Title: Dmel\CG6830, RE03989p, Drosophila melanogaster [Q9VGJ8]

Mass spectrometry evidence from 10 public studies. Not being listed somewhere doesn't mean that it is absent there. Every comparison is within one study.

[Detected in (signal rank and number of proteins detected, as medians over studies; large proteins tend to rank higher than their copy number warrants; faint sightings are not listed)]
- midgut — #470 of 1400 (3 studies, 440 to 1600)
- larva — #2100 of 5100 (2 studies, 1700 to 2600)
- head — #2400 of 5300 (3 studies, 1700 to 3500)
- prepupa — #3100 of 6900 (1 study)

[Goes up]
- dissected guts of adult male Drosophila melanogaster | P. entomophila infection (6 h) vs uninfected | 2.3x (n=5)
- dissected guts of adult male Drosophila melanogaster | P. entomophila infection (16 h) vs uninfected | 2.1x (n=5)
- dissected guts of adult female Drosophila melanogaster | P. entomophila infection (16 h) vs uninfected | 2.9x (n=5)
- whole third instar Drosophila melanogaster larvae | heterozygous atg2 mutation vs mtDNA mutator alone | 1.9x (n=4)
- whole third instar Drosophila melanogaster larvae | heterozygous dilp1 mutation vs mtDNA mutator alone | 2.1x (n=4)
- whole third instar Drosophila melanogaster larvae | heterozygous tim14 mutation vs mtDNA mutator alone | 2.3x (n=4)
- Drosophila melanogaster prepupae | Lsp2 knockdown vs control | 1.6x (n=6)

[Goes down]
- indirect flight muscles of adult Drosophila melanogaster | salm knockdown vs wild type | 1.8x (n=2)